**syn2b, Synapsin IIb in Danio rerio**

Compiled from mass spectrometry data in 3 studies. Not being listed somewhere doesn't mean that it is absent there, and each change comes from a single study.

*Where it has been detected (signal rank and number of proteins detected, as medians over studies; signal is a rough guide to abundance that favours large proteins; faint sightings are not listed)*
* telencephalon | no. 200 of 700 (1 study)
* tectum and habenula | no. 350 of 720 (1 study)
* eye | no. 880 of 2700 (1 study)

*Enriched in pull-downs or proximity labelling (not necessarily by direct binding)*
* AHA-labeled (4 mM, 48 h) vs unlabeled control [BONCAT (DBCO-agarose click) pull-downs from whole zebrafish larvae]: 4.2x (n=3)